== Cell-surface glycoproteins captured from human HEK293T cells with truncated TECPR2 (1 to 268 of 536) ==

HEK293T cells with a CRISPR-made frameshift in TECPR2 that mimics the disease-associated L440Rfs truncation were metabolically labelled with a clickable sugar analogue. Surface-exposed glycoproteins were then biotinylated by click chemistry and captured, and the capture is compared with the same procedure on unlabelled cells. TECPR2 supports ER-to-Golgi transport and autophagy, and its loss causes hereditary sensory and autonomic neuropathy type 9.

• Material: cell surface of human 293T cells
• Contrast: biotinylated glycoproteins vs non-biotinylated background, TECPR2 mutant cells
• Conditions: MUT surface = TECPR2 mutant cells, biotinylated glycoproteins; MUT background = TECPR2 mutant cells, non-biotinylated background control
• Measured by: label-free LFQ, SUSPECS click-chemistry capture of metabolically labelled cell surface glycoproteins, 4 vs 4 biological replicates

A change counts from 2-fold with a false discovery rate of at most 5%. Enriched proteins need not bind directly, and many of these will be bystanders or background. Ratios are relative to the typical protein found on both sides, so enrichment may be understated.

Of 2771 proteins tested, 536 were enriched.

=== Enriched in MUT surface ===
• Epithelial cell adhesion molecule (EPCAM); 3400x, 4/4 agree
• Integrin alpha-3 (ITGA3); 2900x, 4/4 agree
• Dystroglycan 1 (DAG1); 2600x, 4/4 agree
• Integrin alpha-5 (ITGA5); 2600x, 4/4 agree
• Equilibrative nucleoside transporter 1 (SLC29A1); 2600x, 4/4 agree
• Neuroplastin (NPTN); 2500x, 4/4 agree
• Ectonucleotide pyrophosphatase/phosphodiesterase family member 1 (ENPP1); 2400x, 4/4 agree
• CD276 antigen (CD276); 2200x, 4/4 agree
• Sodium bicarbonate cotransporter 3 (SLC4A7); 2200x, 4/4 agree
• Membrane cofactor protein (CD46); 2100x, 4/4 agree
• Sushi domain-containing protein 5 (SUSD5); 1800x, 4/4 agree
• CD44 antigen (CD44); 1500x, 4/4 agree
• Cell adhesion molecule 1 (CADM1); 1500x, 4/4 agree
• C-type mannose receptor 2 (MRC2); 1400x, 4/4 agree
• Insulin receptor (INSR); 1400x, 4/4 agree
• Prostaglandin F2 receptor negative regulator (PTGFRN); 1200x, 4/4 agree
• Leucine-rich repeat-containing protein 4B (LRRC4B); 1200x, 4/4 agree
• Poliovirus receptor (PVR); 1200x, 4/4 agree
• Cell surface glycoprotein MUC18 (MCAM); 1200x, 4/4 agree
• Sodium-dependent multivitamin transporter (SLC5A6); 1200x, 4/4 agree
• CD166 antigen (ALCAM); 1200x, 4/4 agree
• Insulin-like growth factor 1 receptor (IGF1R); 1100x, 4/4 agree
• Cadherin-2 (CDH2); 1100x, 4/4 agree
• Coxsackievirus and adenovirus receptor (CXADR); 1100x, 4/4 agree
• Zinc transporter ZIP10 (SLC39A10); 1100x, 4/4 agree
• Solute carrier family 12 member 2 (SLC12A2); 990x, 4/4 agree
• Protein sidekick-2 (SDK2); 980x, 4/4 agree
• Volume-regulated anion channel subunit LRRC8C (LRRC8C); 870x, 4/4 agree
• Junctional adhesion molecule A (F11R); 860x, 4/4 agree
• Protocadherin-7 (PCDH7); 810x, 4/4 agree
• Myelin protein zero-like protein 1 (MPZL1); 810x, 4/4 agree
• Immunoglobulin superfamily member 8 (IGSF8); 760x, 4/4 agree
• Cation-independent mannose-6-phosphate receptor (IGF2R); 740x, 4/4 agree
• Transferrin receptor protein 1 (TFRC); 710x, 4/4 agree
• Nectin-2 (NECTIN2); 650x, 4/4 agree
• Piezo-type mechanosensitive ion channel component 1 (PIEZO1); 630x, 4/4 agree
• Plexin-B1 (PLXNB1); 620x, 4/4 agree
• Natural cytotoxicity triggering receptor 3 ligand 1 (NCR3LG1); 620x, 4/4 agree
• Ephrin type-B receptor 2 (EPHB2); 620x, 4/4 agree
• Roundabout homolog 1 (ROBO1); 610x, 4/4 agree
• Metal transporter CNNM4 (CNNM4); 610x, 4/4 agree
• Adhesion G protein-coupled receptor L2 (ADGRL2); 600x, 4/4 agree
• Adhesion G protein-coupled receptor L3 (ADGRL3); 590x, 4/4 agree
• Epithelial discoidin domain-containing receptor 1 (DDR1); 580x, 4/4 agree
• High affinity cationic amino acid transporter 1 (SLC7A1); 570x, 4/4 agree
• Anion exchange protein 2 (SLC4A2); 560x, 4/4 agree
• Desmoglein-2 (DSG2); 550x, 4/4 agree
• Trophoblast glycoprotein (TPBG); 540x, 4/4 agree
• Immunoglobulin superfamily member 3 (IGSF3); 540x, 4/4 agree
• Metal transporter CNNM3 (CNNM3); 530x, 4/4 agree
• CD109 antigen (CD109); 510x, 4/4 agree
• Discoidin, CUB and LCCL domain-containing protein 2 (DCBLD2); 500x, 4/4 agree
• Plexin-B2 (PLXNB2); 490x, 4/4 agree
• Chondroitin sulfate proteoglycan 4 (CSPG4); 480x, 4/4 agree
• Sodium-coupled neutral amino acid symporter 2 (SLC38A2); 480x, 4/4 agree
• Protocadherin-9 (PCDH9); 480x, 4/4 agree
• Electrogenic sodium bicarbonate cotransporter 1 (SLC4A4); 470x, 4/4 agree
• CUB domain-containing protein 1 (CDCP1); 470x, 4/4 agree
• Leucine-rich repeat and fibronectin type III domain-containing protein 1 (LRFN1); 460x, 4/4 agree
• Integrin alpha-7 (ITGA7); 450x, 4/4 agree
• Scavenger receptor class B member 1 (SCARB1); 450x, 4/4 agree
• Neuropilin-1 (NRP1); 450x, 4/4 agree
• Cadherin EGF LAG seven-pass G-type receptor 2 (CELSR2); 450x, 4/4 agree
• Cell adhesion molecule 4 (CADM4); 440x, 4/4 agree
• Adhesion G protein-coupled receptor E5 (ADGRE5); 440x, 4/4 agree
• Excitatory amino acid transporter 1 (SLC1A3); 420x, 4/4 agree
• Contactin-1 (CNTN1); 420x, 4/4 agree
• Sodium/potassium-transporting ATPase subunit beta-1 (ATP1B1); 420x, 4/4 agree
• Integrin alpha-1 (ITGA1); 420x, 4/4 agree
• Neural cell adhesion molecule L1 (L1CAM); 420x, 4/4 agree
• Matrix metalloproteinase-15 (MMP15); 410x, 4/4 agree
• Glutamyl aminopeptidase (ENPEP); 410x, 4/4 agree
• Catenin beta-1 (CTNNB1); 410x, 4/4 agree
• Zinc transporter ZIP6 (SLC39A6); 400x, 4/4 agree
• Receptor-type tyrosine-protein phosphatase gamma (PTPRG); 400x, 4/4 agree
• Receptor tyrosine-protein kinase erbB-4 (ERBB4); 400x, 4/4 agree
• Integrin alpha-2 (ITGA2); 390x, 4/4 agree
• Protein jagged-1 (JAG1); 390x, 4/4 agree
• Integrin beta-1 (ITGB1); 390x, 4/4 agree
• Receptor-type tyrosine-protein phosphatase alpha (PTPRA); 380x, 4/4 agree
• Plexin-A1 (PLXNA1); 360x, 4/4 agree
• Protein sidekick-1 (SDK1); 360x, 4/4 agree
• Solute carrier family 12 member 7 (SLC12A7); 350x, 4/4 agree
• Basigin (BSG); 330x, 4/4 agree
• Receptor-type tyrosine-protein phosphatase F (PTPRF); 330x, 4/4 agree
• Integrin alpha-8 (ITGA8); 330x, 4/4 agree
• Receptor-type tyrosine-protein phosphatase eta (PTPRJ); 330x, 4/4 agree
• Neurogenic locus notch homolog protein 2 (NOTCH2); 320x, 4/4 agree
• Matrix metalloproteinase-14 (MMP14); 320x, 4/4 agree
• Junctional adhesion molecule C (JAM3); 320x, 4/4 agree
• Cadherin EGF LAG seven-pass G-type receptor 1 (CELSR1); 320x, 4/4 agree
• Integrin alpha-4 (ITGA4); 310x, 4/4 agree
• Volume-regulated anion channel subunit LRRC8D (LRRC8D); 310x, 4/4 agree
• Protein FAM171A2 (FAM171A2); 300x, 4/4 agree
• Protocadherin Fat 3 (FAT3); 290x, 4/4 agree
• Plexin-D1 (PLXND1); 290x, 4/4 agree
• Polyamine-transporting ATPase 13A3 (ATP13A3); 290x, 4/4 agree
• DBH-like monooxygenase protein 1 (MOXD1); 290x, 4/4 agree
• CD151 antigen (CD151); 280x, 4/4 agree
• Protein FAM234A (FAM234A); 280x, 4/4 agree
• Epidermal growth factor receptor (EGFR); 280x, 4/4 agree
• Proton-coupled zinc antiporter SLC30A1 (SLC30A1); 280x, 4/4 agree
• Discoidin, CUB and LCCL domain-containing protein 1 (DCBLD1); 270x, 4/4 agree
• Volume-regulated anion channel subunit LRRC8A (LRRC8A); 270x, 4/4 agree
• CD99 antigen (CD99); 270x, 4/4 agree
• Anoctamin-6 (ANO6); 270x, 4/4 agree
• Metal cation symporter ZIP14 (SLC39A14); 270x, 4/4 agree
• Solute carrier family 12 member 4 (SLC12A4); 260x, 4/4 agree
• Sortilin-related receptor (SORL1); 260x, 4/4 agree
• C-X-C chemokine receptor type 4 (CXCR4); 260x, 4/4 agree
• Cadherin-1 (CDH1); 260x, 4/4 agree
• ATP-dependent translocase ABCB1 (ABCB1); 260x, 4/4 agree
• Teneurin-3 (TENM3); 250x, 4/4 agree
• Integrin beta-4 (ITGB4); 250x, 4/4 agree
• Semaphorin-4D (SEMA4D); 250x, 4/4 agree
• Nicastrin (NCSTN); 240x, 4/4 agree
• Neural cell adhesion molecule 1 (NCAM1); 240x, 4/4 agree
• ATP-binding cassette sub-family C member 4 (ABCC4); 240x, 4/4 agree
• Fibroblast growth factor receptor 1 (FGFR1); 240x, 4/4 agree
• FRAS1-related extracellular matrix protein 2 (FREM2); 240x, 4/4 agree
• SLIT and NTRK-like protein 5 (SLITRK5); 230x, 4/4 agree
• Endothelin-converting enzyme 1 (ECE1); 230x, 4/4 agree
• Sortilin (SORT1); 220x, 4/4 agree
• Myogenesis-regulating glycosidase (MYORG); 210x, 4/4 agree
• Podocalyxin (PODXL); 210x, 4/4 agree
• CD99 antigen-like protein 2 (CD99L2); 210x, 4/4 agree
• Neuronal cell adhesion molecule (NRCAM); 210x, 4/4 agree
• Ephrin type-B receptor 4 (EPHB4); 210x, 4/4 agree
• Integrin alpha-V (ITGAV); 200x, 4/4 agree
• Inactive tyrosine-protein kinase 7 (PTK7); 200x, 4/4 agree
• Integrin beta-6 (ITGB6); 200x, 4/4 agree
• Frizzled-6 (FZD6); 200x, 4/4 agree
• Pannexin-1 (PANX1); 190x, 4/4 agree
• Integrin beta-5 (ITGB5); 190x, 4/4 agree
• Volume-regulated anion channel subunit LRRC8E (LRRC8E); 190x, 4/4 agree
• Cell surface hyaluronidase CEMIP2 (CEMIP2); 190x, 4/4 agree
• Metalloreductase STEAP3 (STEAP3); 190x, 4/4 agree
• Plexin-A3 (PLXNA3); 180x, 4/4 agree
• Nectin-3 (NECTIN3); 180x, 4/4 agree
• Sodium/hydrogen exchanger 1 (SLC9A1); 180x, 4/4 agree
• Podocalyxin-like protein 2 (PODXL2); 180x, 4/4 agree
• Prolow-density lipoprotein receptor-related protein 1 (LRP1); 180x, 4/4 agree
• Ephrin type-A receptor 7 (EPHA7); 170x, 4/4 agree
• Glutamate receptor ionotropic, delta-1 (GRID1); 170x, 4/4 agree
• Attractin (ATRN); 170x, 4/4 agree
• Receptor-type tyrosine-protein phosphatase U (PTPRU); 170x, 4/4 agree
• Neurogenic locus notch homolog protein 1 (NOTCH1); 170x, 4/4 agree
• ATP-binding cassette sub-family C member 5 (ABCC5); 170x, 4/4 agree
• Sodium-dependent phosphate transporter 1 (SLC20A1); 170x, 4/4 agree
• Hepatocyte growth factor receptor (MET); 160x, 4/4 agree
• Neuropilin-2 (NRP2); 160x, 4/4 agree
• Seizure 6-like protein 2 (SEZ6L2); 160x, 4/4 agree
• Carboxypeptidase D (CPD); 150x, 4/4 agree
• Neutral amino acid transporter A (SLC1A4); 150x, 4/4 agree
• Embigin (EMB); 150x, 4/4 agree
• Multidrug resistance-associated protein 1 (ABCC1); 140x, 4/4 agree
• Slit homolog 2 protein (SLIT2); 140x, 4/4 agree
• Amino acid transporter heavy chain SLC3A2 (SLC3A2); 140x, 4/4 agree
• Large neutral amino acids transporter small subunit 1 (SLC7A5); 140x, 4/4 agree
• Mast/stem cell growth factor receptor Kit (KIT); 130x, 4/4 agree
• Ephrin type-A receptor 3 (EPHA3); 130x, 4/4 agree
• Laminin subunit beta-1 (LAMB1); 130x, 4/4 agree
• Calcineurin B homologous protein 1 (CHP1); 130x, 4/4 agree
• Leucyl-cystinyl aminopeptidase (LNPEP); 130x, 4/4 agree
• Melatonin-related receptor (GPR50); 130x, 4/4 agree
• Receptor tyrosine-protein kinase erbB-2 (ERBB2); 130x, 4/4 agree
• Transmembrane protein 132A (TMEM132A); 130x, 4/4 agree
• VWFA and cache domain-containing protein 1 (CACHD1); 120x, 4/4 agree
• Low-density lipoprotein receptor-related protein 4 (LRP4); 120x, 4/4 agree
• Adenylate cyclase type 9 (ADCY9); 120x, 4/4 agree
• Reduced folate transporter (SLC19A1); 120x, 4/4 agree
• Glutathione hydrolase 1 proenzyme (GGT1/GGT3P/GGT2P); 110x, 4/4 agree
• Phospholipid-transporting ATPase IG (ATP11C); 110x, 4/4 agree
• Ephrin type-A receptor 2 (EPHA2); 110x, 4/4 agree
• Solute carrier family 2, facilitated glucose transporter member 1 (SLC2A1); 110x, 4/4 agree
• Sodium-coupled neutral amino acid symporter 1 (SLC38A1); 100x, 4/4 agree
• Protein tweety homolog 3 (TTYH3); 100x, 4/4 agree
• Adenylate cyclase type 3 (ADCY3); 100x, 4/4 agree
• Choline transporter-like protein 2 (SLC44A2); 100x, 4/4 agree
• Acid sphingomyelinase-like phosphodiesterase 3b (SMPDL3B); 100x, 4/4 agree
• Leucine-rich repeat-containing G-protein coupled receptor 4 (LGR4); 100x, 4/4 agree
• Integrin alpha-6 (ITGA6); 99x, 4/4 agree
• Adenylate cyclase type 6 (ADCY6); 99x, 4/4 agree
• Tyrosine-protein phosphatase non-receptor type substrate 1 (SIRPA/SIRPB1); 97x, 4/4 agree
• Laminin subunit gamma-1 (LAMC1); 96x, 4/4 agree
• Vasorin (VASN); 94x, 4/4 agree
• Copper-transporting ATPase 1 (ATP7A); 91x, 4/4 agree
• Palmitoyltransferase ZDHHC5 (ZDHHC5); 88x, 4/4 agree
• Adhesion G-protein coupled receptor G6 (ADGRG6); 81x, 4/4 agree
• Kin of IRRE-like protein 1 (KIRREL1); 79x, 4/4 agree
• Protein FAM171A1 (FAM171A1); 79x, 4/4 agree
• Basal cell adhesion molecule (BCAM); 79x, 4/4 agree
• E3 ubiquitin-protein ligase MGRN1 (MGRN1); 77x, 4/4 agree
• Sodium/potassium-transporting ATPase subunit beta-3 (ATP1B3); 77x, 4/4 agree
• Tyrosine-protein kinase Mer (MERTK); 75x, 4/4 agree
• Sodium- and chloride-dependent creatine transporter 1 (SLC6A8); 75x, 4/4 agree
• Desmocollin-2 (DSC2); 75x, 4/4 agree
• Post-GPI attachment to proteins factor 6 (PGAP6); 74x, 4/4 agree
• Inactive tyrosine-protein kinase transmembrane receptor ROR1 (ROR1); 73x, 4/4 agree
• Neurexin-3-beta (NRXN3); 73x, 4/4 agree
• Protocadherin Fat 1 (FAT1); 72x, 4/4 agree
• TGF-beta receptor type-1 (TGFBR1); 70x, 4/4 agree
• Sushi domain-containing protein 2 (SUSD2); 67x, 4/4 agree
• Nectin-1 (NECTIN1); 67x, 4/4 agree
• Interleukin-6 receptor subunit beta (IL6ST); 64x, 4/4 agree
• Disintegrin and metalloproteinase domain-containing protein 15 (ADAM15); 64x, 4/4 agree
• CD320 antigen (CD320); 64x, 4/4 agree
• Fibroblast growth factor receptor 2 (FGFR2); 62x, 4/4 agree
• Integrin alpha-9 (ITGA9); 61x, 4/4 agree
• Neurogenic locus notch homolog protein 3 (NOTCH3); 61x, 4/4 agree
• Solute carrier family 23 member 2 (SLC23A2); 61x, 4/4 agree

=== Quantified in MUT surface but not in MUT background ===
• Neuronal membrane glycoprotein M6-a (GPM6A); 4/4 replicates
• Microfibrillar-associated protein 3-like (MFAP3L); 4/4 replicates
• Tumor necrosis factor receptor superfamily member 10B (TNFRSF10B); 4/4 replicates
• Frizzled-7 (FZD7); 4/4 replicates
• Adhesion G-protein coupled receptor G2 (ADGRG2); 4/4 replicates
• Uncharacterized protein C2orf72 (C2orf72); 4/4 replicates
• Tumor necrosis factor receptor superfamily member 16 (NGFR); 4/4 replicates
• Tetraspanin-33 (TSPAN33); 4/4 replicates
• Carbonic anhydrase 12 (CA12); 4/4 replicates
• Proton-transporting V-type ATPase complex assembly regulator TMEM9 (TMEM9); 4/4 replicates
• Proton-coupled folate transporter (SLC46A1); 4/4 replicates
• Low-density lipoprotein receptor-related protein 8 (LRP8); 4/4 replicates
• Lysophosphatidic acid receptor 1 (LPAR1); 4/4 replicates
• Protein shisa-8 (SHISA8); 4/4 replicates
• Tyrosine-protein kinase RYK (RYK); 4/4 replicates
• Equilibrative nucleoside transporter 2 (SLC29A2); 4/4 replicates
• Intercellular adhesion molecule 5 (ICAM5); 4/4 replicates
• Interleukin-27 receptor subunit alpha (IL27RA); 4/4 replicates
• Neuronal membrane glycoprotein M6-b (GPM6B); 4/4 replicates
• Fibroblast growth factor receptor-like 1 (FGFRL1); 4/4 replicates
• Protein YIPF2 (YIPF2); 4/4 replicates
• Putative ATP-dependent DNA helicase DDX12 (DDX12P); 4/4 replicates
• Proteinase-activated receptor 2 (F2RL1); 4/4 replicates
• Endothelin-1 receptor (EDNRA); 4/4 replicates
• Ciliary neurotrophic factor receptor subunit alpha (CNTFR); 4/4 replicates
• Proteinase-activated receptor 1 (F2R); 4/4 replicates
• Transmembrane protein 231 (TMEM231); 4/4 replicates
• CDK5 and ABL1 enzyme substrate 1 (CABLES1); 4/4 replicates
• Tectonic-2 (TCTN2); 4/4 replicates
• Pro-neuregulin-1, membrane-bound isoform (NRG1); 4/4 replicates
• Transmembrane protein 51 (TMEM51); 4/4 replicates
• Scavenger receptor class A member 3 (SCARA3); 4/4 replicates
• Integral membrane protein GPR180 (GPR180); 4/4 replicates
• Calcium release-activated calcium channel protein 1 (ORAI1); 4/4 replicates
• Platelet-derived growth factor D (PDGFD); 4/4 replicates
• Transmembrane protein 181 (TMEM181); 4/4 replicates
• Heparan-sulfate 6-O-sulfotransferase 2 (HS6ST2); 4/4 replicates
• Tectonic-1 (TCTN1); 4/4 replicates
• Claudin-12 (CLDN12); 4/4 replicates
• PILR alpha-associated neural protein (PIANP); 4/4 replicates
• Lysosomal acid phosphatase (ACP2); 4/4 replicates
• Arylsulfatase A (ARSA); 4/4 replicates
• Major facilitator superfamily domain-containing protein 6 (MFSD6); 4/4 replicates
• Urokinase plasminogen activator surface receptor (PLAUR); 4/4 replicates
• Thrombomodulin (THBD); 4/4 replicates
• Myelin regulatory factor (MYRF); 4/4 replicates
• Protein CREG1 (CREG1); 4/4 replicates
• Transmembrane protein 179B (TMEM179B); 4/4 replicates
• B9 domain-containing protein 2 (B9D2); 4/4 replicates
• Activin receptor type-1-like (ACVRL1); 4/4 replicates
• Myelin protein zero-like protein 2 (MPZL2); 4/4 replicates
• Putative phospholipase B-like 2 (PLBD2); 4/4 replicates
• Natural resistance-associated macrophage protein 2 (SLC11A2); 4/4 replicates
• Protein dispatched homolog 1 (DISP1); 4/4 replicates
• Growth hormone receptor (GHR); 4/4 replicates
• Contactin-associated protein-like 2 (CNTNAP2); 4/4 replicates
• Sodium-dependent lysophosphatidylcholine symporter 1 (MFSD2A); 4/4 replicates

Epithelial cell adhesion molecule, integrins alpha-3 and alpha-5, dystroglycan, CD44, the insulin and IGF1 receptors, and many solute carriers lead the list, as expected for a plasma-membrane glycoprotein capture. The folds measure enrichment over unlabelled background.